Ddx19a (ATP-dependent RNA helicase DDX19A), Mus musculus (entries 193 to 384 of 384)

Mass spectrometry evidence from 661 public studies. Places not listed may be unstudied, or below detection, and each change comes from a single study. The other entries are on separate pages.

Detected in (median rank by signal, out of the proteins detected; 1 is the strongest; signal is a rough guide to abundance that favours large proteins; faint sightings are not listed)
  epididymal white adipose tissue: #1500 of 4800 (3 studies, 1200 to 2300)
  peritoneal mast cells: #1500 of 4700 (1 study)
  leukemia stem cells: #1700 of 6100 (2 studies, 1300 to 2200)
  left ventricle: #1600 of 4800 (5 studies, 1400 to 2600)
  hematopoietic stem cells: #1600 of 4900 (2 studies, 500 to 2700)
  extensor digitorum longus muscle: #1300 of 3400 (2 studies, 1000 to 1600)
  cardiomyocytes: #1700 of 5800 (2 studies, 970 to 2500)
  skeletal muscle: #1400 of 3700 (12 studies, middle half 1200 to 1600)
  cortical projection neurons: #880 of 1400 (1 study)
  calvarial osteoblasts: #1600 of 4800 (1 study)
  cortico-hippocampal neurons: #1400 of 3800 (1 study)
  reticulocytes: #1000 of 2000 (1 study)
  Pfa1 embryonic fibroblasts: #1000 of 1900 (1 study)
  podocytes: #1400 of 3500 (1 study)
  CT26 cells: #1100 of 2100 (1 study)
  Neuro-2a cells: #2000 of 6900 (3 studies, 1400 to 2800)
  glomerulus: #1900 of 6200 (4 studies, 1100 to 2500)
  mast cells: #2000 of 6600 (1 study)
  mesangial cells: #1400 of 3500 (1 study)
  dorsal root ganglion: #2200 of 7900 (3 studies, 1400 to 2300)
  splenic CD4+ T cells: #1000 of 1700 (1 study)
  hepatocytes: #1800 of 5300 (4 studies, 910 to 4000)
  astrocytes: #2000 of 6800 (2 studies, 1800 to 2300)
  bone marrow-derived dendritic cells: #1400 of 3200 (1 study)
  brain: #1900 of 5800 (30 studies, middle half 1400 to 2600)
  heart: #1700 of 4400 (25 studies, middle half 1500 to 2100)
  liver: #1800 of 5100 (71 studies, middle half 1500 to 2300)
  primary myoblasts: #1800 of 5000 (2 studies, 1200 to 2500)
  RIL-175 cells: #1100 of 1900 (1 study)
  peritoneal exudate cells: #1800 of 4700 (1 study)
  rectus femoris muscle: #1400 of 2700 (1 study)
  gastrocnemius muscle: #1500 of 3400 (5 studies, 670 to 1700)
  hippocampal neurons: #2300 of 7300 (2 studies, 1800 to 2700)
  cerebellum: #1600 of 3600 (7 studies, 970 to 2700)
  cochlea: #1000 of 1500 (1 study)
  cecum: #1700 of 4200 (1 study)
  naive CD4+ T cells: #1600 of 3800 (3 studies, 990 to 2000)
  bone marrow-derived macrophages (Mus musculus with Mycobacterium avium): #1200 of 2100 (1 study)
  adipose tissue: #2200 of 6500 (1 study)
  C2C12 myoblasts: #1100 of 1700 (1 study)
  C2C12 cells: #2100 of 6100 (2 studies, 1300 to 2800)
  sciatic nerve: #2000 of 5500 (6 studies, 1100 to 2400)
  pancreatic islets: #2000 of 5700 (6 studies, 980 to 3800)
  colon: #1600 of 3400 (11 studies, middle half 1400 to 1800)
  lung neutrophils: #1700 of 4000 (2 studies, 1100 to 2400)
  kidney: #2100 of 5900 (17 studies, middle half 1800 to 2400)
  flexor digitorum brevis muscle: #1100 of 1700 (1 study)
  forepaw: #1600 of 3500 (1 study)
  intestinal epithelial cells: #2300 of 7300 (1 study)
  prefrontal cortex: #2000 of 5100 (3 studies, 1100 to 2100)
  dentate gyrus: #1900 of 4700 (1 study)
  reprogrammed hepatocytes: #1700 of 3800 (1 study)
  muscle-tendon junction: #1600 of 3400 (1 study)
  small intestine epithelium: #1800 of 4200 (2 studies, 1700 to 1900)
  quadriceps muscle: #1600 of 3100 (3 studies, 520 to 1700)
  blood myeloid cells: #2200 of 6000 (1 study)
  synovial fluid cells: #1600 of 3100 (1 study)
  cultured hippocampal neurons: #1900 of 4400 (1 study)
  hippocampus: #2000 of 4900 (28 studies, middle half 1600 to 2500)
  cerebrospinal fluid: #1500 of 2800 (1 study)
  round spermatids: #2300 of 6100 (2 studies, 2000 to 2600)
  macrophages: #2200 of 5500 (2 studies, 1300 to 3000)
  gonadal white adipocytes: #2600 of 7600 (1 study)
  ventral tegmental area: #1700 of 3200 (1 study)
  intestine: #2600 of 7600 (3 studies, 2200 to 2900)
  cortex: #2400 of 6700 (1 study)
  soleus muscle: #2100 of 4800 (5 studies, 1700 to 2400)
  visceral adipose tissue: #2400 of 6300 (2 studies, 2100 to 2700)
  muscle: #1800 of 3500 (2 studies, 1300 to 2300)
  liver-recruited macrophages: #2100 of 4600 (1 study)
  alveolar macrophages: #2000 of 4000 (1 study)
  cerebral cortex: #2100 of 4500 (11 studies, middle half 1800 to 2200)
  tibialis anterior muscle: #1500 of 2400 (2 studies, 1000 to 2000)
  C2C12 myotubes: #1900 of 3800 (3 studies, 1400 to 3600)
  striatum: #2600 of 6700 (4 studies, 1700 to 3000)
  frontal cortex: #2000 of 4200 (1 study)
  Hoxb8-derived macrophages: #2200 of 5100 (2 studies, 1500 to 3000)
  femur: #2500 of 6200 (1 study)
  cortical cultures (Mus musculus with Human alphaherpesvirus 1): #2000 of 4100 (1 study)
  spinal cord: #1900 of 3500 (3 studies, 1400 to 2600)
  subcutaneous white adipose tissue: #2500 of 6100 (3 studies, 1400 to 2500)
  brain endothelial cells: #2100 of 4300 (5 studies, 990 to 3000)
  blood plasma: #1600 of 2400 (1 study)
  forearm bone: #2600 of 6400 (1 study)
  primary hepatocytes: #2300 of 4900 (2 studies, 2200 to 2400)
  subcutaneous adipose tissue: #2600 of 6200 (2 studies, 2500 to 2700)
  kidney tubules: #2600 of 6100 (2 studies, 2500 to 2700)
  Hoxb8-derived neutrophils: #2100 of 3900 (1 study)
  cortical cultures: #2200 of 4200 (1 study)
  pancreatic cancer cells: #2800 of 7100 (1 study)
  activated B cells: #3000 of 7800 (2 studies, 940 to 5000)
  nucleus accumbens: #2500 of 5400 (1 study)
  pelvis: #2700 of 6100 (1 study)
  heart infarct border zone: #1900 of 2900 (1 study)
  corpus callosum: #2500 of 5100 (2 studies, 1800 to 3200)
  brainstem: #2400 of 5000 (2 studies, 1800 to 3100)
  saliva: #1800 of 2700 (1 study)
  peripheral nerve: #1900 of 2900 (1 study)
  hypothalamus: #3100 of 7100 (3 studies, 2100 to 3400)
  dentate gyrus granule cell layer: #2200 of 3700 (1 study)
  brown adipose tissue: #2500 of 4700 (7 studies, 1700 to 3400)
  Y1 cells: #2200 of 3400 (1 study)
  aorta: #2500 of 4400 (3 studies, 2100 to 3200)
  tendon: #2300 of 3600 (1 study)
  back skin: #2300 of 3600 (1 study)
  sperm: #2600 of 4600 (2 studies, 2200 to 3100)
  circle of Willis: #2500 of 4000 (1 study)
  hippocampal CA pyramidal cell layer: #2400 of 3800 (1 study)
  calvaria: #2800 of 4600 (1 study)
  glomeruli: #5500 of 9700 (1 study)
  primary neurons: #5500 of 9200 (1 study)

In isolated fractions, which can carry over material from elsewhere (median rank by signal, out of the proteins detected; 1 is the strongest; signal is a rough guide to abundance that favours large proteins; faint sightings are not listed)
  MC38 cells, culture medium: #200 of 1800 (1 study)
  gastrocnemius muscle, soluble fraction: #520 of 4300 (1 study)
  embryonic stem cells, nucleus: #730 of 4900 (2 studies, 480 to 980)
  RAW264.7 cells, phagosomes: #570 of 2800 (1 study)
  embryonic stem cells, nuclear extract: #640 of 3200 (2 studies, 500 to 770)
  mesothelial cells, cytosol: #730 of 4200 (1 study)
  stem cells, chromatin: #740 of 4300 (1 study)
  retina outer nuclear layer, outer nuclear layer: #640 of 3200 (1 study)
  pancreas, soluble fraction: #790 of 4000 (1 study)
  MH-S cells, extracellular vesicles: #830 of 4300 (1 study)
  cancer-associated fibroblasts, culture medium: #760 of 3400 (1 study)
  retina photoreceptor segments, photoreceptor segments: #720 of 3000 (1 study)
  bone marrow neutrophils, neutrophil extracellular traps: #890 of 4600 (1 study)
  pluripotent stem cells, chromatin: #990 of 5600 (1 study)
  liver, extracellular matrix: #740 of 2800 (1 study)
  mesothelial cells, membranes: #1100 of 6000 (1 study)
  bone marrow neutrophils, neutrophil extracellular traps (Mus musculus with SFTS virus): #1000 of 4200 (1 study)
  heart left ventricle, soluble fraction: #1000 of 3800 (1 study)
  bone marrow, cytoplasm: #1400 of 7300 (1 study)
  embryonic stem cells, chromatin: #980 of 3500 (3 studies, 920 to 1800)
  embryonic stem cells, cytosol: #960 of 3300 (1 study)
  heart, membranes: #1200 of 4900 (1 study)
  epiblast stem cells, chromatin: #1100 of 4000 (1 study)
  early differentiated embryonic stem cells, chromatin: #1200 of 4200 (1 study)
  cerebral cortex, synaptoneurosomes: #1700 of 8600 (1 study)
  bone marrow, membranes: #1800 of 8500 (1 study)
  striatum, synaptosomes: #2300 of 7800 (1 study)
  brain microvessels, microvascular fragments: #2600 of 9100 (1 study)

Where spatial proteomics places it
  cytosol: RAW264.7 cells
  cytoplasm: liver

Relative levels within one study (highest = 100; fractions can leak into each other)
  germinal vesicle oocytes 100, metaphase II oocytes 99, 1-cell embryo 89, 2-cell embryo 82, down to blastocyst 25
  thymus 100, spleen 47, lung 12
  4-cell embryo 100, MII oocytes 98, late 2-cell embryo 96, late 1-cell embryo 94, down to blastocyst 30
  bone marrow 100, skeletal muscle 97, spleen 92, stomach 59, down to kidney 39
  sciatic nerve 100, paw skin 44, dorsal root ganglion 36, dorsal spinal cord 27
  fractions of neural stem cells: cytosol 100, whole 84, nucleus 49
  fractions of 4T1 cells: large extracellular vesicles 100, blebbisomes 98, small extracellular vesicles 86, 2800 g pellet 31, down to motile vesicles 24

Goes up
  LPS + IL-4 stimulation vs naive [primary B cells from mouse lymph nodes, activated in culture]: 1.6-fold (n=3)
  activated vs naive [primary B cells from mouse lymph nodes]: 1.7-fold (n=3)
  anti-CD40 + IL-4 (40 h) vs naive [B cells purified from lymph nodes of adult C57BL/6 mice]: 1.7-fold (n=3)
  anti-IgM (40 h) vs naive [B cells purified from lymph nodes of adult C57BL/6 mice]: 2-fold (n=3)
  anti-IgM + anti-CD40 (40 h) vs naive [B cells purified from lymph nodes of adult C57BL/6 mice]: 1.9-fold (n=3)
  anti-IgM + anti-CD40 + IL-4 (40 h) vs naive [B cells purified from lymph nodes of adult C57BL/6 mice]: 2-fold (n=3)
  anti-IgM + IL-4 (40 h) vs naive [B cells purified from lymph nodes of adult C57BL/6 mice]: 1.9-fold (n=3)
  8 weeks high-fat diet vs 8 weeks regular chow [epididymal visceral white adipose tissue of mice]: 2.3-fold (n=5)
  unilateral ureteral obstruction vs sham operation [kidney of adult mice]: 1.8-fold (n=5)
  Apc/Smad4 intestinal cancer cachexia vs wild-type littermates, males [liver of C57BL/6N-background mice]: 1.3-fold (n=2)
  24 h activation with anti-CD3/CD28 vs resting, young mice [naive CD4+ T cells purified from spleens of mice]: 2.5-fold (n=3)
  postnatal day 5 vs day 2 [oocytes isolated from mouse ovaries]: 2.2-fold (n=6)
  postnatal day 15 vs day 10 [oocytes isolated from mouse ovaries]: 1.7-fold (n=6)
  24 h 2D culture of primary hepatocytes vs whole liver [primary hepatocytes isolated from liver of adult male C57BL/6NTac mice and 2D-cultured vs liver of adult male C57BL/6NTac mice]: 1.8-fold (n=8)
  Maea conditional knockout (Vav1-Cre) vs wild type [sorted blood reticulocytes of mice]: 1.6-fold (n=2)
  Mov10l1 conditional knockout vs littermate control [testes of adult mice]: 3.2-fold (n=5)

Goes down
  blastocyst vs full-grown oocyte [blastocysts from C57BL/6J female x PWK/PhJ male mice, cultured in vitro from 8-cell embryos vs full-grown oocytes of C57BL/6J female mice]: 8.9-fold (n=2)
  mTOR inhibitor (5 days) vs normal E4.5 [single pre-implantation mouse embryos]: 1.6-fold (n=4)
  CYLD-deficient vs wild-type, day 3 of reprogramming [mouse embryonic fibroblasts and early iPSC colonies during reprogramming with Yamanaka factors]: 1.7-fold (n=3)
  CYLD-deficient vs wild-type, day 4 of reprogramming [mouse embryonic fibroblasts and early iPSC colonies during reprogramming with Yamanaka factors]: 1.5-fold (n=3)
  COX10 knockout vs wild type [gastrocnemius muscle of adult male mice]: 1.7-fold (n=3)
  day 4 neutrophils vs day 0 progenitors, control cells [neutrophils differentiated from mouse Hoxb8 cells for 4 days vs mouse Hoxb8 cell-derived progenitors, before differentiation]: 1.6-fold (n=3)
  high-fat diet-induced obesity vs chow-fed control [inguinal white adipose tissue of adult male C57BL/6J mice]: 1.7-fold (n=5)
  4F mini-oocytes (day 21) vs in vivo fully grown oocytes [oocyte-like cells (mini-oocytes) induced in culture from mouse embryonic stem cells vs fully grown oocytes collected from ovaries of mice]: 3.6-fold (n=3)
  8F mini-oocytes (day 21) vs in vivo fully grown oocytes [oocyte-like cells (mini-oocytes) induced in culture from mouse embryonic stem cells vs fully grown oocytes collected from ovaries of mice]: 3.7-fold (n=3)
  zygotene vs leptotene spermatocytes [sorted male germ cells from mouse testis]: 1.6-fold (n=3)
  4 weeks vs 1 week of age [spleen of C57BL/6J mice]: 1.5-fold (n=10)

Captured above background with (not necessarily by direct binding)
  PROX1 pull-down vs control IgG [anti-PROX1 and control IgG chromatin pull-downs from crosslinked nuclear extracts of liver of adult C57BL/6N mice]: quantified only in PROX1 (n=4)

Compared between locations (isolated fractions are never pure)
  MoVes vs small EVs [extracellular vesicles from mouse 4T1 breast cancer cells]: 3.1-fold lower (n=3)
  MoVes vs large EVs [extracellular vesicles from mouse 4T1 breast cancer cells]: 4.7-fold lower (n=3)
  brain capillary fraction vs whole brain lysate [Mus musculus]: 2.5-fold lower (n=4)
  GFP-positive interneurons vs GFP-negative cells, both from sham mice [Mus musculus]: 2.8-fold higher (n=6)
  GFP-positive interneurons vs GFP-negative cells, both sham [Mus musculus]: 1.8-fold higher (n=6)
  BFP-positive vs reporter-negative cells [FACS-sorted cells from mouse embryonic stem cell-derived gastruloids]: 1.7-fold lower (n=3)
  kidney vs liver, ZT4 [Mus musculus nuclear extract]: 1.6-fold lower (n=3)
  kidney vs liver, ZT7 [Mus musculus nuclear extract]: 1.5-fold lower (n=3)
  abscess vs cortex, 4 days post infection [Mus musculus]: 2.6-fold higher (n=3)
  mesangial cells vs endothelial cells [Mus musculus]: 1.6-fold lower (n=5)
  nucleus vs whole cell input [mouse neural stem cells]: 1.7-fold lower (n=4)
  nucleus vs cytosol [mouse neural stem cells]: 2-fold lower (n=4)
  thymus vs spleen [Mus musculus]: 1.7-fold higher (n=3)

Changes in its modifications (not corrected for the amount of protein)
  S67 phosphorylation (Q61655): human ULK1 re-expression vs vector control, both starved in HBSS [ULK1/ULK2 double knockout mouse embryonic fibroblasts]: 11-fold higher (n=5)
  S85 phosphorylation (Q61655): pilocarpine-induced status epilepticus vs mock treatment, both 4 h after, diazepam given to both [hippocampus of adult male C57BL/6N mice]: 2.6-fold higher (n=4)
  S85 phosphorylation (Q61655): pilocarpine-induced status epilepticus vs mock treatment, both 24 h after, diazepam given to both [hippocampus of adult male C57BL/6N mice]: 1.7-fold higher (n=4)